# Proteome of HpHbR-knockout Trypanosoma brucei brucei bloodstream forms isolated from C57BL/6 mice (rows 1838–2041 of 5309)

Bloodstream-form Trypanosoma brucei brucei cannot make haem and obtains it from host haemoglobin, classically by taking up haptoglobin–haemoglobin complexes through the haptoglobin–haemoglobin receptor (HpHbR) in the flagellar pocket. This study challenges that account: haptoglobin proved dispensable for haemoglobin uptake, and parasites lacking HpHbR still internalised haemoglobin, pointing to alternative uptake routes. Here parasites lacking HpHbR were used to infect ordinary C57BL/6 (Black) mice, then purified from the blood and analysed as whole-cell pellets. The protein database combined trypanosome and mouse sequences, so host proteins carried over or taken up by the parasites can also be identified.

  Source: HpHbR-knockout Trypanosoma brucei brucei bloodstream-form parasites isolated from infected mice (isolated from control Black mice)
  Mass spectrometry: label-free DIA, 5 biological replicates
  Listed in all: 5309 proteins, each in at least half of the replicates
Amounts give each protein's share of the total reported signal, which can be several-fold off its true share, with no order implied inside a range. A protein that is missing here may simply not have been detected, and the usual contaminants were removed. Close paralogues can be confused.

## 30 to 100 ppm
Fga (Fibrinogen alpha chain) [E9PV24] from Mus musculus; Fgg (Fibrinogen gamma chain) [Q8VCM7] from Mus musculus; PIF5 (ATP-dependent DNA helicase PIF5) [Q580X6]; Tb10.v4.0039 (Uncharacterized protein); Tb11.v5.0177 (hypothetical protein, conserved) [Tb11.v5.0177.1-p1]; Tb11.v5.0193 (hypothetical protein, conserved) [Tb11.v5.0193.1-p1]; Tb11.v5.0195 (STAG domain containing protein, putative) [Tb11.v5.0195.1-p1]; Tb11.v5.0326 (retrotransposon hot spot (RHS) protein, putative) [Tb11.v5.0326.1-p1]; Tb11.v5.0391 (rRNA biogenesis protein, putative) [Tb927.1.1370]; Tb11.v5.0540 (amino acid transporter 8, putative) [Tb11.v5.0540.1-p1]; Tb11.v5.0564 (protein kinase, putative) [Tb11.v5.0564.1-p1]; Tb11.v5.0707 (hypothetical protein, conserved) [Tb11.v5.0707.1-p1]; Tb11.v5.0818 (Peroxisome biogenesis protein 2, putative) [Tb11.v5.0818.1-p1]; Tb11.v5.0831 (kinesin motor domain containing protein, putative) [Tb11.v5.0831.1-p1]; Tb927.1.1700 (AATF protein, putative); Tb927.1.2210 (nucleosome assembly protein (NAP), putative); Tb927.1.3910 (Anaphase-promoting complex subunit CDC23).
Tb927.1.5030 (Flagellum attachment zone protein 37); Tb927.1.750 (Metal-binding domain-containing protein); Tb927.10.10020 (Rab5 GDP/GTP exchange factor (Rabex-5), putative) [Tb927.10.10020:mRNA-p1]; Tb927.10.11150 (hypothetical protein, conserved) [Tb927.10.11150:mRNA-p1]; Tb927.10.11780 (hypothetical protein, conserved) [Tb927.10.11780:mRNA-p1]; Tb927.10.12190 (RAB-interacting protein, putative) [Tb927.10.12190:mRNA-p1]; Tb927.10.12450 (SNARE domain-containing protein, putative) [Tb927.10.12450:mRNA-p1]; Tb927.10.12630 (Flagellum attachment zone protein 34) [Tb927.10.12630:mRNA-p1]; Tb927.10.13180 (Nrap protein, putative) [Tb927.10.13180:mRNA-p1]; Tb927.10.13450 (hypothetical protein, conserved) [Tb927.10.13450:mRNA-p1]; Tb927.10.14930 (Zinc finger CCCH domain-containing protein 39) [Tb927.10.14930:mRNA-p1]; Tb927.10.15430 (Ankyrin repeats (3 copies), putative) [Tb927.10.15430:mRNA-p1]; Tb927.10.15590 (macrophage infectivity potentiator, precursor, putative) [Tb927.10.15590:mRNA-p1]; Tb927.10.15640 (WD domain, G-beta repeat, putative) [Tb927.10.15640:mRNA-p1]; Tb927.10.15660 (hypothetical protein, conserved) [Tb927.10.15660:mRNA-p1]; Tb927.10.15730 (SPRY domain/Ankyrin repeats (3 copies), putative) [Tb927.10.15730:mRNA-p1]; Tb927.10.1730 (RNA-editing substrate binding complex protein RESC17) [Tb927.10.1730:mRNA-p1].
Tb927.10.2040 (STE group serine/threonine-protein kinase, putative) [Tb927.10.2040:mRNA-p1]; Tb927.10.260 (BolA-like protein, putative) [Tb927.10.260:mRNA-p1]; Tb927.10.3010 (hook complex protein, conserved) [Tb927.10.3010:mRNA-p1]; Tb927.10.3310 (Component of motile flagella 76b) [Tb927.10.3310:mRNA-p1]; Tb927.10.3700 (AMP-activated protein kinase, gamma regulatory subunit) [Tb927.10.3700:mRNA-p1]; Tb927.10.3810 (Nucleoporin NUP65) [Tb927.10.3810:mRNA-p1]; Tb927.10.3860 (SNF-7-like protein, putative) [Tb927.10.3860:mRNA-p1]; Tb927.10.4260 (hypothetical protein, conserved) [Tb927.10.4260:mRNA-p1]; Tb927.10.4470 (hypothetical protein, conserved) [Tb927.10.4470:mRNA-p1]; Tb927.10.4660 (Transcription factor S-II (TFIIS), central domain containing protein, putative) [Tb927.10.4660:mRNA-p1]; Tb927.10.4760 (ER membrane protein complex subunit 3) [Tb927.10.4760:mRNA-p1]; Tb927.10.520 (mitochondrial ATP synthase subunit ATPTB1) [Tb927.10.520:mRNA-p1]; Tb927.10.5260 (C2 domain containing protein, putative) [Tb927.10.5260:mRNA-p1]; Tb927.10.5450 (ISWI complex protein) [Tb927.10.5450:mRNA-p1]; Tb927.10.7120 (microtubule inner protein MC3) [Tb927.10.7120:mRNA-p1]; Tb927.10.7140 (membrane-bound acid phosphatase 2) [Tb927.10.7140:mRNA-p1]; Tb927.10.7550 (hypothetical protein, conserved) [Tb927.10.7550.1:mRNA-p1].
Tb927.10.7790 (ubiquitin fusion degradation protein, putative) [Tb927.10.7790:mRNA-p1]; Tb927.10.8180 (hypothetical protein, conserved) [Tb927.10.8180:mRNA-p1]; Tb927.10.970 (Tetratricopeptide repeat, putative) [Tb927.10.970:mRNA-p1]; Tb927.11.10020 (short-chain dehydrogenase, putative) [Tb927.11.10020:mRNA-p1]; Tb927.11.10120 (hypothetical protein, conserved) [Tb927.11.10120:mRNA-p1]; Tb927.11.10260 (Peroxin 3, putative) [Tb927.11.10260:mRNA-p1]; Tb927.11.10640 (DNA-(apurinic or apyrimidinic site) lyase, putative) [Tb927.11.10640:mRNA-p1]; Tb927.11.10700 (glucosidase II beta subunit-like protein, putative) [Tb927.11.10700:mRNA-p1]; Tb927.11.11430 (cullin 1, putative) [Tb927.11.11430:mRNA-p1]; Tb927.11.12920 (ClpA/B domain-containing protein) [Tb927.11.12920:mRNA-p1]; Tb927.11.13460 (kelch domain-containing protein) [Tb927.11.13460:mRNA-p1]; Tb927.11.1380 (Right handed beta helix region/Periplasmic copper-binding protein (NosD), putative) [Tb927.11.1380:mRNA-p1]; Tb927.11.13820 (PWWP domain-containing protein 1) [Tb927.11.13820:mRNA-p1]; Tb927.11.14290 (vacuolar sorting protein, putative) [Tb927.11.14290:mRNA-p1]; Tb927.11.14600 (procyclin-associated gene 2-like protein, putative) [Tb927.11.14600:mRNA-p1]; Tb927.11.14610 (procyclin-associated gene 4 (PAG4) protein, putative) [Tb927.11.14610:mRNA-p1]; Tb927.11.14730 (Metalloprotease M41 FtsH, putative) [Tb927.11.14730:mRNA-p1].
Tb927.11.15120 (hypothetical protein, conserved) [Tb927.11.15120:mRNA-p1]; Tb927.11.15210 (TLR4 regulator and MIR-interacting MSAP, putative) [Tb927.11.15210:mRNA-p1]; Tb927.11.15270 (phosphopantetheine adenylyltransferase, putative) [Tb927.11.15270:mRNA-p1]; Tb927.11.15730 (cyclic nucleotide-binding domain containing protein, putative) [Tb927.11.15730:mRNA-p1]; Tb927.11.15950 (amino acid transporter, putative) [Tb927.11.15950:mRNA-p1]; Tb927.11.1620 (hypothetical protein, conserved) [Tb927.11.1620:mRNA-p1]; Tb927.11.190 (elongation factor, putative) [Tb927.11.190:mRNA-p1]; Tb927.11.2070 (Flagellum attachment zone protein 36) [Tb927.11.2070:mRNA-p1]; Tb927.11.3070 (ribosome assembly protein RRB1, putative) [Tb927.11.3070:mRNA-p1]; Tb927.11.3300 (Spindle assembly abnormal 4) [Tb927.11.3300:mRNA-p1]; Tb927.11.3710 (coiled-coil domain-containing protein 173, putative) [Tb927.11.3710:mRNA-p1]; Tb927.11.3850 (AMP deaminase, putative) [Tb927.11.3850:mRNA-p1]; Tb927.11.4380 (ATP-dependent RNA helicase, putative) [Tb927.11.4380:mRNA-p1]; Tb927.11.4400 (hypothetical protein, conserved) [Tb927.11.4400:mRNA-p1]; Tb927.11.4800 (clathrin coat assembly protein, putative) [Tb927.11.4800:mRNA-p1]; Tb927.11.6250 (mitochondrial ATP synthase subunit ATPTB3) [Tb927.11.6250:mRNA-p1]; Tb927.11.6430 (hypothetical protein, conserved) [Tb927.11.6430:mRNA-p1].
Tb927.11.6530 (hypothetical protein, conserved) [Tb927.11.6530:mRNA-p1]; Tb927.11.6830 (Domain of unknown function(DUF2779), putative) [Tb927.11.6830:mRNA-p1]; Tb927.11.8050 (Sas10/Utp3/C1D family/Sas10 C-terminal domain containing protein, putative) [Tb927.11.8050:mRNA-p1]; Tb927.11.8090 (protein phosphatase 1, putative) [Tb927.11.8090:mRNA-p1]; Tb927.11.810 (hypothetical protein, conserved) [Tb927.11.810:mRNA-p1]; Tb927.11.9040 (PDCD5 domain-containing protein) [Tb927.11.9040:mRNA-p1]; Tb927.11.9100 (Domain of unknown function (DUF4586), putative) [Tb927.11.9100:mRNA-p1]; Tb927.11.9170 (DNA topoisomerase III, putative) [Tb927.11.9170:mRNA-p1]; Tb927.11.9630 (Snf7, putative) [Tb927.11.9630:mRNA-p1]; Tb927.2.3620 (GTP-binding elongation factor Tu family, putative) [Tb927.2.3620:mRNA-p1]; Tb927.2.370 (retrotransposon hot spot protein 1 (RHS1), putative) [Tb927.2.370:mRNA-p1]; Tb927.2.4390 (double-strand break repair protein MRE11) [Tb927.2.4390:mRNA-p1]; Tb927.2.5030 (transcription elongation factor SPT5, putative) [Tb927.2.5030:mRNA-p1]; Tb927.2.5200 (hypothetical protein, conserved) [Tb927.2.5200:mRNA-p1]; Tb927.2.6100 (hypothetical protein, conserved) [Tb927.2.6100:mRNA-p1]; Tb927.3.1690 (mitochondrial ATP synthase subunit f) [Tb927.3.1690:mRNA-p1]; Tb927.3.1800 (hypothetical protein, conserved) [Tb927.3.1800:mRNA-p1].
Tb927.3.2190 (Capping enzyme RNA triphosphatase 1) [Tb927.3.2190:mRNA-p1]; Tb927.3.3500 (closed mitosis protein 1) [Tb927.3.3500:mRNA-p1]; Tb927.3.4850 (enoyl-CoA hydratase, mitochondrial precursor, putative) [Tb927.3.4850:mRNA-p1]; Tb927.3.5070 (hypothetical protein, conserved) [Tb927.3.5070:mRNA-p1]; Tb927.3.5470 (protein phosphatase inhibitor 2, putative) [Tb927.3.5470:mRNA-p1]; Tb927.3.630 (hypothetical protein, conserved) [Tb927.3.630:mRNA-p1]; Tb927.3.640 (hypothetical protein, conserved) [Tb927.3.640:mRNA-p1]; Tb927.3.760 (hypothetical protein, conserved) [Tb927.3.760:mRNA-p1]; Tb927.4.1250 (peroxisome biogenesis factor 1, putative) [Tb927.4.1250:mRNA-p1]; Tb927.4.2140 (Component of motile flagella 8) [Tb927.4.2140:mRNA-p1]; Tb927.4.2230 (dolichyl-P-Man:GDP-Man1GlcNAc2-PP-dolichyl alpha-1,3-mannosyltransferase, putative) [Tb927.4.2230:mRNA-p1]; Tb927.4.2280 (hypothetical protein, conserved) [Tb927.4.2280:mRNA-p1]; Tb927.4.2380 (sarcoplasmic reticulum glycoprotein, putative) [Tb927.4.2380:mRNA-p1]; Tb927.4.2920 (hypothetical protein, conserved) [Tb927.4.2920:mRNA-p1]; Tb927.4.3380 (myosin IB heavy chain, putative) [Tb927.4.3380:mRNA-p1]; Tb927.4.3660 (hypothetical protein, conserved) [Tb927.4.3660:mRNA-p1]; Tb927.4.4210 (ATP-dependent zinc metalloprotease AFG3-like, putative) [Tb927.4.4210:mRNA-p1].
Tb927.4.5030 (protein phosphatase 1) [Tb927.4.5030:mRNA-p1]; Tb927.5.1320 (Kinetochore interacting protein 2) [Tb927.5.1320:mRNA-p1]; Tb927.5.1470 (NADH-cytochrome b5 reductase, putative) [Tb927.5.1470:mRNA-p1]; Tb927.5.2160 (Domain of unknown function (DUF306), putative) [Tb927.5.2160:mRNA-p1]; Tb927.5.2280 (Lysophospholipid acyltransferase 1, putative) [Tb927.5.2280:mRNA-p1]; Tb927.5.2390 (hypothetical protein, conserved) [Tb927.5.2390:mRNA-p1]; Tb927.5.2790 (mitochondrial DNA polymerase beta-PAK) [Tb927.5.2790:mRNA-p1]; Tb927.5.3900 (Galactose oxidase, central domain/Domain of unknown function (DUF4110), putative) [Tb927.5.3900:mRNA-p1]; Tb927.6.1400 (cyclophilin-type peptidyl-prolyl cis-trans isomerase, putative) [Tb927.6.1400:mRNA-p1]; Tb927.6.1850 (quiescin sulfhydryl oxidase) [Tb927.6.1850:mRNA-p1]; Tb927.6.2120 (hypothetical protein, conserved) [Tb927.6.2120:mRNA-p1]; Tb927.6.2150 (cell division cycle protein 16 homolog, putative) [Tb927.6.2150:mRNA-p1]; Tb927.6.2940 (phosphopantothenoylcysteine decarboxylase, putative) [Tb927.6.2940:mRNA-p1]; Tb927.6.3120 (chaperone protein DnaJ, putative) [Tb927.6.3120:mRNA-p1]; Tb927.6.3220 (hypothetical protein, conserved) [Tb927.6.3220:mRNA-p1]; Tb927.6.4120 (GTPase activating protein, putative) [Tb927.6.4120:mRNA-p1]; Tb927.6.4640 (hypothetical protein, conserved) [Tb927.6.4640:mRNA-p1].
Tb927.6.4990 (mitochondrial ATP synthase delta chain) [Tb927.6.4990:mRNA-p1]; Tb927.6.5110 (damage-specific DNA binding protein, putative) [Tb927.6.5110:mRNA-p1]; Tb927.6.630 (hypothetical protein, conserved) [Tb927.6.630:mRNA-p1]; Tb927.7.1390 (RNA-binding protein, putative) [Tb927.7.1390:mRNA-p1]; Tb927.7.2510 (endoplasmatic reticulum retrieval protein, putative) [Tb927.7.2510:mRNA-p1]; Tb927.7.3070 (UAA transporter family, putative) [Tb927.7.3070:mRNA-p1]; Tb927.7.3360 (farnesyl pyrophosphate synthase) [Tb927.7.3360:mRNA-p1]; Tb927.7.3440 (Cytoskeleton-associated protein 27 kDa) [Tb927.7.3440:mRNA-p1]; Tb927.7.4020 (protein phosphatase 2C, putative) [Tb927.7.4020:mRNA-p1]; Tb927.7.5230 (lanosterol synthase) [Tb927.7.5230:mRNA-p1]; Tb927.7.550 (WD domain, G-beta repeat, putative) [Tb927.7.550:mRNA-p1]; Tb927.7.700 (Nucleolar protein 74) [Tb927.7.700:mRNA-p1]; Tb927.7.7000 (hook complex protein, conserved) [Tb927.7.7000:mRNA-p1]; Tb927.7.7300 (ATP-dependent DEAD/H RNA helicase, putative) [Tb927.7.7300:mRNA-p1]; Tb927.7.990 (chaperone protein DnaJ, putative) [Tb927.7.990:mRNA-p1]; Tb927.8.1270 (Nucleolar protein 54) [Tb927.8.1270:mRNA-p1]; Tb927.8.2160 (p-glycoprotein, multidrug resistance protein A) [Tb927.8.2160:mRNA-p1].
Tb927.8.2210 (pteridine reductase 1) [Tb927.8.2210:mRNA-p1]; Tb927.8.2310 ((H+)-ATPase G subunit, putative) [Tb927.8.2310:mRNA-p1]; Tb927.8.2380 (ABC transporter, putative) [Tb927.8.2380:mRNA-p1]; Tb927.8.2660 (Galactose oxidase, central domain containing protein, putative) [Tb927.8.2660:mRNA-p1]; Tb927.8.2800 (hypothetical protein, conserved) [Tb927.8.2800:mRNA-p1]; Tb927.8.3020 (hypothetical protein, conserved) [Tb927.8.3020:mRNA-p1]; Tb927.8.3310 (Elongator-like Protein 3b) [Tb927.8.3310:mRNA-p1]; Tb927.8.3680 (kinetoplastid kinetochore protein 4) [Tb927.8.3680:mRNA-p1]; Tb927.8.3880 (hypothetical protein, conserved) [Tb927.8.3880.1:mRNA-p1]; Tb927.8.3930 (Gryzun, putative trafficking through Golgi, putative) [Tb927.8.3930:mRNA-p1]; Tb927.8.3990 (hypothetical protein, conserved) [Tb927.8.3990:mRNA-p1]; Tb927.8.4220 (hypothetical protein, conserved) [Tb927.8.4220:mRNA-p1]; Tb927.8.4390 (translation initiation factor eIF-2B subunit beta, putative) [Tb927.8.4390:mRNA-p1]; Tb927.8.5030 (TRAPP, putative, trafficking protein particle complex subunit 3, putative, transport protein particle (TRAPP) component, Bet3, putative) [Tb927.8.5030:mRNA-p1]; Tb927.8.5070 (hypothetical protein, conserved) [Tb927.8.5070:mRNA-p1]; Tb927.8.5080 (fatty-acid amide hydrolase, putative) [Tb927.8.5080:mRNA-p1]; Tb927.8.5740 (proteasome 26S non-ATPase subunit 9, putative) [Tb927.8.5740:mRNA-p1].
Tb927.8.6620 (hypothetical protein, conserved) [Tb927.8.6620:mRNA-p1]; Tb927.8.6640 (Fatty acyl-CoA reductase, putative) [Tb927.8.6640:mRNA-p1]; Tb927.8.7100 (acetyl-CoA carboxylase) [Tb927.8.7100:mRNA-p1]; Tb927.8.7490 (symplekin) [Tb927.8.7490:mRNA-p1]; Tb927.8.7510 (p-nitrophenylphosphatase, putative) [Tb927.8.7510:mRNA-p1]; Tb927.8.7970 (hypothetical protein) [Tb927.8.7970:mRNA-p1]; Tb927.8.8000 (hypothetical protein, conserved) [Tb927.8.8000:mRNA-p1]; Tb927.8.8230 (amino acid transporter, putative) [Tb927.8.8230:mRNA-p1]; Tb927.9.11150 (hypothetical protein, conserved) [Tb927.9.11150:mRNA-p1]; Tb927.9.11600 (glycosomal membrane protein) [Tb927.9.11600:mRNA-p1]; Tb927.9.13030 (QA-SNARE protein putative) [Tb927.9.13030:mRNA-p1]; Tb927.9.13240 (hypothetical protein, conserved) [Tb927.9.13240:mRNA-p1]; Tb927.9.13610 (helicase, putative) [Tb927.9.13610:mRNA-p1]; Tb927.9.1380 (hypothetical protein, conserved) [Tb927.9.1380:mRNA-p1]; Tb927.9.15260 (ubx domain containing protein, putative) [Tb927.9.15260:mRNA-p1]; Tb927.9.15490 (ADP-ribosylation factor GTPase activating protein, putative) [Tb927.9.15490:mRNA-p1]; Tb927.9.1700 (btb/poz domain containing protein, putative) [Tb927.9.1700:mRNA-p1].
Tb927.9.2075 (Flagellum attachment zone protein 44) [Tb927.9.2075:mRNA-p1]; Tb927.9.2600 (hypothetical protein, conserved) [Tb927.9.2600:mRNA-p1]; Tb927.9.3560 (hypothetical protein, conserved) [Tb927.9.3560:mRNA-p1]; Tb927.9.3750 (hypothetical protein, conserved) [Tb927.9.3750:mRNA-p1]; Tb927.9.4080 (Stumpy formation signalling pathway protein, putative) [Tb927.9.4080:mRNA-p1]; Tb927.9.5590 (DNA topoisomerase ii) [Tb927.9.5590:mRNA-p1]; Tb927.9.6460 (hypothetical protein, conserved) [Tb927.9.6460:mRNA-p1]; Tb927.9.6530 (hypothetical protein) [Tb927.9.6530:mRNA-p1]; Tb927.9.6650 (tRNA synthetases class II (A)/Threonyl and Alanyl tRNA synthetase second additional domain containing protein, putative) [Tb927.9.6650:mRNA-p1]; Tb927.9.6920 (Cytoskeleton-associated protein 41 kDa) [Tb927.9.6920:mRNA-p1]; Tb927.9.6940 (DNA topoisomerase type IB small subunit) [Tb927.9.6940:mRNA-p1]; Tb927.9.7540 (calpain-like cysteine peptidase, putative, cysteine peptidase, Clan CA, family C2, putative) [Tb927.9.7540:mRNA-p1]; Tb927.9.8760 (hypothetical protein, conserved) [Tb927.9.8760:mRNA-p1]; Tb927.9.8780 (CCA tRNA nucleotidyltransferase) [Tb927.9.8780:mRNA-p1]; Tb927.9.9010 (SAC3/GANP/Nin1/mts3/eIF-3 p25 family, putative) [Tb927.9.9010:mRNA-p1]; Tb927.9.9710 (Histidine phosphatase superfamily (branch 1), putative) [Tb927.9.9710:mRNA-p1]; Tb927.9.9740 (AMP deaminase, putative) [Tb927.9.9740:mRNA-p1].